# Flagellar regulator flk (flk) in Escherichia coli

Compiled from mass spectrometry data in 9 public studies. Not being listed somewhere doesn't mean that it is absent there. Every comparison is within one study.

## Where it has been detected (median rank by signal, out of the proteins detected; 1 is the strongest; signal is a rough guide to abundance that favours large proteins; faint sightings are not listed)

  cultured cells (Escherichia coli with Escherichia virus T7): #1300 of 2700 (1 study)
  biofilm: #1300 of 2400 (1 study)
  cultured cells: #1400 of 2500 (4 studies, 1200 to 1800)

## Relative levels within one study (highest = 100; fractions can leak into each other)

  fractions of cultured cells: Tris/Triton X-100-soluble fraction 100

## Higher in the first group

  nitroxoline-resistant mutant M7 vs wild type — Escherichia coli ATCC 25922 grown to early stationary phase in Mueller-Hinton broth — 1.6-fold (n=4)
  nitroxoline-resistant mutant M10 vs wild type — Escherichia coli ATCC 25922 grown to early stationary phase in Mueller-Hinton broth — 2.9-fold (n=4)

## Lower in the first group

  norvaline added vs no addition, editing-deficient IleRS with clpB deletion — Escherichia coli K-12 cells — 1.5-fold (n=4)

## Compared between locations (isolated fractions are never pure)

  Tris/Triton X-100-soluble fraction vs Tris-soluble fraction — Escherichia coli K-12 MG1655 cells grown in LB to early stationary phase — quantified only in Triton-soluble (n=3)